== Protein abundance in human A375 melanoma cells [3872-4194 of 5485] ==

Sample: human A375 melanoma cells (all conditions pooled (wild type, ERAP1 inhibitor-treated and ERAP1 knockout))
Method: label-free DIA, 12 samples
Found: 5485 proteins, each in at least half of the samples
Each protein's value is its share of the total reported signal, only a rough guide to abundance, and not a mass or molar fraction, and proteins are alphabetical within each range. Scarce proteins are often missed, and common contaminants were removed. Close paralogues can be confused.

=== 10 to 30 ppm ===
gene	name
ABCB7	Iron-sulfur clusters transporter ABCB7, mitochondrial
ABT1	Activator of basal transcription 1
ACBD5	Acyl-CoA-binding domain-containing protein 5
ACOX3	Peroxisomal acyl-coenzyme A oxidase 3
ACTR6	Actin-related protein 6
ADO	2-aminoethanethiol dioxygenase
AFF4	AF4/FMR2 family member 4
AKAP9	A-kinase anchor protein 9
AKR1C3	Aldo-keto reductase family 1 member C3
AKT1	RAC-alpha serine/threonine-protein kinase
AKT2	RAC-beta serine/threonine-protein kinase
ALKBH5	RNA demethylase ALKBH5
ANGEL2	Protein angel homolog 2
ANKHD1	Ankyrin repeat and KH domain-containing protein 1
ANKRD13A	Ankyrin repeat domain-containing protein 13A
ANKRD50	Ankyrin repeat domain-containing protein 50
ANO6	Anoctamin-6
APP	Amyloid-beta precursor protein
ARID2	AT-rich interactive domain-containing protein 2
ARMC8	Armadillo repeat-containing protein 8
ARMCX3	Armadillo repeat-containing X-linked protein 3
ATG7	Ubiquitin-like modifier-activating enzyme ATG7
ATPAF1	ATP synthase mitochondrial F1 complex assembly factor 1
ATPAF2	ATP synthase mitochondrial F1 complex assembly factor 2
AVEN	Cell death regulator Aven
BAG5	BAG family molecular chaperone regulator 5
BBX	HMG box transcription factor BBX
BCKDK	Branched-chain alpha-ketoacid dehydrogenase kinase
BIN3	Bridging integrator 3
BUD23	18S rRNA (guanine-N(7))-methyltransferase
C1orf122	Uncharacterized protein C1orf122
C2CD2L	Phospholipid transfer protein C2CD2L
CAMK4	Calcium/calmodulin-dependent protein kinase type IV
CAPN5	Calpain-5
CAPN7	Calpain-7
CASC3	Protein CASC3
CASP4	Caspase-4
CBL	E3 ubiquitin-protein ligase CBL
CBLL1	E3 ubiquitin-protein ligase Hakai
CDC123	Translation initiation factor eIF2 assembly protein
CDC42BPA	Serine/threonine-protein kinase MRCK alpha
CDC42EP3	Cdc42 effector protein 3
CDK12	Cyclin-dependent kinase 12
CEP44	Centrosomal protein of 44 kDa
CHAC2	Glutathione-specific gamma-glutamylcyclotransferase 2
CHM	Rab proteins geranylgeranyltransferase component A 1
CHMP7	Charged multivesicular body protein 7
CHUK	Inhibitor of nuclear factor kappa-B kinase subunit alpha
CIAO2A	Cytosolic iron-sulfur assembly component 2A
CIAO2B	Cytosolic iron-sulfur assembly component 2B
CMTM6	CKLF-like MARVEL transmembrane domain-containing protein 6
CNOT11	CCR4-NOT transcription complex subunit 11
CNOT7	CCR4-NOT transcription complex subunit 7
COA4	Cytochrome c oxidase assembly factor 4 homolog, mitochondrial
COMMD2	COMM domain-containing protein 2
COMMD4	COMM domain-containing protein 4
CRELD2	Protein disulfide isomerase CRELD2
CTDSPL2	CTD small phosphatase-like protein 2
CUX2	Homeobox protein cut-like 2
CWC27	Spliceosome-associated protein CWC27 homolog
CYTH2	Cytohesin-2
DAG1	Dystroglycan 1
DCAF6	DDB1- and CUL4-associated factor 6
DCAF7	DDB1- and CUL4-associated factor 7
DDX55	ATP-dependent RNA helicase DDX55
DENND4B	DENN domain-containing protein 4B
DGUOK	Deoxyguanosine kinase, mitochondrial
DIAPH2	Protein diaphanous homolog 2
DNAAF10	Dynein axonemal assembly factor 10
DNAJC21	DnaJ homolog subfamily C member 21
DNPEP	Aspartyl aminopeptidase
DNTTIP1	Deoxynucleotidyltransferase terminal-interacting protein 1
DOCK1	Dedicator of cytokinesis protein 1
DPY19L1	Protein C-mannosyl-transferase DPY19L1
DYNLT5	Dynein light chain Tctex-type 5
EAF1	ELL-associated factor 1
EBF3	Transcription factor COE3
ECE1	Endothelin-converting enzyme 1
ECSIT	Evolutionarily conserved signaling intermediate in Toll pathway, mitochondrial
EHMT1	Histone-lysine N-methyltransferase EHMT1
ENG	Endoglin
EPB41	Protein 4.1
ERAL1	GTPase Era, mitochondrial
ERCC5	DNA excision repair protein ERCC-5
ERI1	3'-5' exoribonuclease 1
EXOC8	Exocyst complex component 8
EYA4	Protein phosphatase EYA4
FAM234A	Protein FAM234A
FAM8A1	Protein FAM8A1
FANCI	Fanconi anemia group I protein
FAR1	Fatty acyl-CoA reductase 1
FASTKD2	FAST kinase domain-containing protein 2, mitochondrial
FERMT1	Fermitin family homolog 1
FGD4	FYVE, RhoGEF and PH domain-containing protein 4
FUCA1	Tissue alpha-L-fucosidase
FXN	Frataxin, mitochondrial
GFER	FAD-linked sulfhydryl oxidase ALR
GINS4	DNA replication complex GINS protein SLD5
GOLM1	Golgi membrane protein 1
GOLM2	Protein GOLM2
GORASP1	Golgi reassembly-stacking protein 1
GPAT4	Glycerol-3-phosphate acyltransferase 4
GPATCH8	G patch domain-containing protein 8
GPX1	Glutathione peroxidase 1
GRK2	Beta-adrenergic receptor kinase 1
GSTT1	Glutathione S-transferase theta-1
GTF2B	Transcription initiation factor IIB
GTPBP10	GTP-binding protein 10
HAX1	HCLS1-associated protein X-1
HDAC3	Histone deacetylase 3
HEATR3	HEAT repeat-containing protein 3
HEATR6	HEAT repeat-containing protein 6
HEBP2	Heme-binding protein 2
HECTD3	E3 ubiquitin-protein ligase HECTD3
HERC4	Probable E3 ubiquitin-protein ligase HERC4
HGH1	Protein HGH1 homolog
HLTF	Helicase-like transcription factor
HOMER3	Homer protein homolog 3
HSPA4L	Heat shock 70 kDa protein 4L
HTT	Huntingtin
IGF1R	Insulin-like growth factor 1 receptor
IKBKG	NF-kappa-B essential modulator
INTS10	Integrator complex subunit 10
INTS5	Integrator complex subunit 5
INTS7	Integrator complex subunit 7
ITGA6	Integrin alpha-6
ITPR2	Inositol 1,4,5-trisphosphate-gated calcium channel ITPR2
ITPRIP	Inositol 1,4,5-trisphosphate receptor-interacting protein
KANK1	KN motif and ankyrin repeat domain-containing protein 1
KATNB1	Katanin p80 WD40 repeat-containing subunit B1
KCNAB2	Voltage-gated potassium channel subunit beta-2
KCTD3	BTB/POZ domain-containing protein KCTD3
L2HGDH	L-2-hydroxyglutarate dehydrogenase, mitochondrial
LCLAT1	Lysocardiolipin acyltransferase 1
LCMT2	tRNA wybutosine-synthesizing protein 4
LGALS8	Galectin-8
LMAN2L	VIP36-like protein
LPCAT3	Lysophospholipid acyltransferase 5
LPIN1	Phosphatidate phosphatase LPIN1
LRRC57	Leucine-rich repeat-containing protein 57
LRSAM1	E3 ubiquitin-protein ligase LRSAM1
LRWD1	Leucine-rich repeat and WD repeat-containing protein 1
LTBP3	Latent-transforming growth factor beta-binding protein 3
MAN2C1	Alpha-mannosidase 2C1
MAP4K4	Mitogen-activated protein kinase kinase kinase kinase 4
MAU2	MAU2 chromatid cohesion factor homolog
MAX	Protein max
MED1	Mediator of RNA polymerase II transcription subunit 1
MED12	Mediator of RNA polymerase II transcription subunit 12
MED16	Mediator of RNA polymerase II transcription subunit 16
MED17	Mediator of RNA polymerase II transcription subunit 17
MED22	Mediator of RNA polymerase II transcription subunit 22
MED30	Mediator of RNA polymerase II transcription subunit 30
MED4	Mediator of RNA polymerase II transcription subunit 4
METTL14	N(6)-adenosine-methyltransferase non-catalytic subunit METTL14
MGME1	Mitochondrial genome maintenance exonuclease 1
MIA	Melanoma-derived growth regulatory protein
MICOS13	MICOS complex subunit MIC13
MMP14	Matrix metalloproteinase-14
MOCS2	Molybdopterin synthase catalytic subunit
MON2	Protein MON2 homolog
MORC2	ATPase MORC2
MRPL10	Large ribosomal subunit protein uL10m
MRPL35	Large ribosomal subunit protein bL35m
MRPL50	Large ribosomal subunit protein mL50
MRPS12	Small ribosomal subunit protein uS12m
MRPS18C	Small ribosomal subunit protein bS18m
MRPS24	Small ribosomal subunit protein uS3m
MTMR1	Phosphatidylinositol-3-phosphate phosphatase MTMR1
MXRA7	Matrix-remodeling-associated protein 7
MYO1B	Unconventional myosin-Ib
MYO6	Unconventional myosin-VI
NAA20	N-alpha-acetyltransferase 20
NAPRT	Nicotinate phosphoribosyltransferase
NAT14	Probable N-acetyltransferase 14
NEDD4L	E3 ubiquitin-protein ligase NEDD4-like
NEGR1	Neuronal growth regulator 1
NID1	Nidogen-1
NIPBL	Nipped-B-like protein
NLN	Neurolysin, mitochondrial
NME7	Nucleoside diphosphate kinase homolog 7
NSMCE2	E3 SUMO-protein ligase NSE2
NT5C	5'(3')-deoxyribonucleotidase, cytosolic type
NT5C2	Cytosolic purine 5'-nucleotidase
NT5C3A	Cytosolic 5'-nucleotidase 3A
NT5DC1	5'-nucleotidase domain-containing protein 1
NUB1	NEDD8 ultimate buster 1
NUMB	Protein numb homolog
NVL	Nuclear valosin-containing protein-like
OPA3	Optic atrophy 3 protein
P3H3	Prolyl 3-hydroxylase 3
PANK4	4'-phosphopantetheine phosphatase
PCBD1	Pterin-4-alpha-carbinolamine dehydratase
PCCA	Propionyl-CoA carboxylase alpha chain, mitochondrial
PCYT1A	Choline-phosphate cytidylyltransferase A
PCYT2	Ethanolamine-phosphate cytidylyltransferase
PDE3A	cGMP-inhibited 3',5'-cyclic phosphodiesterase 3A
PDE6D	Retinal rod rhodopsin-sensitive cGMP 3',5'-cyclic phosphodiesterase subunit delta
PDF	Peptide deformylase, mitochondrial
PDPK1	3-phosphoinositide-dependent protein kinase 1
PEX3	Peroxisomal biogenesis factor 3
PGGT1B	Geranylgeranyl transferase type-1 subunit beta
PHF8	Histone lysine demethylase PHF8
PIP4K2A	Phosphatidylinositol 5-phosphate 4-kinase type-2 alpha
PIP4P1	Type 1 phosphatidylinositol 4,5-bisphosphate 4-phosphatase
PKN1	Serine/threonine-protein kinase N1
PLEKHO2	Pleckstrin homology domain-containing family O member 2
POLA2	DNA polymerase alpha subunit B
POLB	DNA polymerase beta
POLR3E	DNA-directed RNA polymerase III subunit RPC5
POLR3K	DNA-directed RNA polymerase III subunit RPC10
PPOX	Protoporphyrinogen oxidase
PPP1R3D	Protein phosphatase 1 regulatory subunit 3D
PPTC7	Protein phosphatase PTC7 homolog
PRC1	Protein regulator of cytokinesis 1
PREX1	Phosphatidylinositol 3,4,5-trisphosphate-dependent Rac exchanger 1 protein
PRIM2	DNA primase large subunit
PTPN9	Tyrosine-protein phosphatase non-receptor type 9
PXYLP1	2-phosphoxylose phosphatase 1
RAB38	Ras-related protein Rab-38
RABEPK	Rab9 effector protein with kelch motifs
RABGAP1	Rab GTPase-activating protein 1
RACGAP1	Rac GTPase-activating protein 1
RAI1	Retinoic acid-induced protein 1
RALGAPB	Ral GTPase-activating protein subunit beta
RANBP10	Ran-binding protein 10
RBM6	RNA-binding protein 6
RBM7	RNA-binding protein 7
RBMS3	RNA-binding motif, single-stranded-interacting protein 3
RBMX2	RNA-binding motif protein, X-linked 2
RELL1	RELT-like protein 1
RETREG3	Reticulophagy regulator 3
REXO4	RNA exonuclease 4
RFT1	Man(5)GlcNAc(2)-PP-dolichol translocation protein RFT1
RIOK2	Serine/threonine-protein kinase RIO2
RIPOR1	Rho family-interacting cell polarization regulator 1
RNF123	E3 ubiquitin-protein ligase RNF123
RNGTT	mRNA-capping enzyme
RP2	Protein XRP2
RPP25	Ribonuclease P protein subunit p25
RPS6KB1	Ribosomal protein S6 kinase beta-1
RWDD1	RWD domain-containing protein 1
SAMD4B	Protein Smaug homolog 2
SAP130	Histone deacetylase complex subunit SAP130
SAP30	Histone deacetylase complex subunit SAP30
SCAF1	Splicing factor, arginine/serine-rich 19
SCAF4	SR-related and CTD-associated factor 4
SEPHS2	Selenide, water dikinase 2
SFXN2	Sideroflexin-2
SGSH	N-sulphoglucosamine sulphohydrolase
SH2B3	SH2B adapter protein 3
SH3BP1	SH3 domain-binding protein 1
SH3BP5L	SH3 domain-binding protein 5-like
SIL1	Nucleotide exchange factor SIL1
SLC25A32	Solute carrier family 25 member 32
SMAD3	Mothers against decapentaplegic homolog 3
SMAD5	Mothers against decapentaplegic homolog 5
SMPD4	Sphingomyelin phosphodiesterase 4
SNX8	Sorting nexin-8
SORBS3	Vinexin
SPATS2	Spermatogenesis-associated serine-rich protein 2
STAM2	Signal transducing adapter molecule 2
STAT6	Signal transducer and activator of transcription 6
STRA6	Receptor for retinol uptake STRA6
STRIP1	Striatin-interacting protein 1
STRN4	Striatin-4
STX8	Syntaxin-8
SUGP1	SURP and G-patch domain-containing protein 1
TAB1	TGF-beta-activated kinase 1 and MAP3K7-binding protein 1
TAF9B	Transcription initiation factor TFIID subunit 9B
TATDN3	Deoxyribonuclease TATDN3
TBK1	Serine/threonine-protein kinase TBK1
TBP	TATA-box-binding protein
TCF12	Transcription factor 12
TCF7L2	Transcription factor 7-like 2
TDRD3	Tudor domain-containing protein 3
TDRKH	Tudor and KH domain-containing protein
TFDP1	Transcription factor Dp-1
TJAP1	Tight junction-associated protein 1
TMED8	Protein TMED8
TMEM192	Transmembrane protein 192
TMEM222	Transmembrane protein 222
TMTC3	Protein O-mannosyl-transferase TMTC3
TOM1L2	TOM1-like protein 2
TPPP3	Tubulin polymerization-promoting protein family member 3
TRAFD1	TRAF-type zinc finger domain-containing protein 1
TRAPPC13	Trafficking protein particle complex subunit 13
TRAPPC2L	Trafficking protein particle complex subunit 2-like protein
TRMT5	tRNA (guanine(37)-N(1))-methyltransferase
TRRAP	Transformation/transcription domain-associated protein
TSEN34	tRNA-splicing endonuclease subunit Sen34
TSPAN6	Tetraspanin-6
TXNDC9	Thioredoxin domain-containing protein 9
UBAC2	Ubiquitin-associated domain-containing protein 2
UBASH3A	Ubiquitin-associated and SH3 domain-containing protein A
UBQLN2	Ubiquilin-2
UCKL1	Uridine-cytidine kinase-like 1
UNC93B1	Protein unc-93 homolog B1
UQCC2	Ubiquinol-cytochrome c reductase complex assembly factor 2
USF1	Upstream stimulatory factor 1
USP13	Ubiquitin carboxyl-terminal hydrolase 13
USP21	Ubiquitin carboxyl-terminal hydrolase 21
USP48	Ubiquitin carboxyl-terminal hydrolase 48
VPS13C	Intermembrane lipid transfer protein VPS13C
VPS39	Vam6/Vps39-like protein
VPS51	Vacuolar protein sorting-associated protein 51 homolog
WASH3P/WASH2P	Putative WAS protein family homolog 3
WASHC2A	WASH complex subunit 2A
WASHC3	WASH complex subunit 3
WDR45	WD repeat domain phosphoinositide-interacting protein 4
WDR81	WD repeat-containing protein 81
WIZ	Protein Wiz
WNK2	Serine/threonine-protein kinase WNK2
WRNIP1	ATPase WRNIP1
WWTR1	WW domain-containing transcription regulator protein 1
YIPF4	Protein YIPF4
YJU2	Splicing factor YJU2
YPEL5	Protein yippee-like 5
ZNF512B	Zinc finger protein 512B
ZNF687	Zinc finger protein 687
ZNF800	Zinc finger protein 800
ZNF830	Zinc finger protein 830
ZNF844	Zinc finger protein 844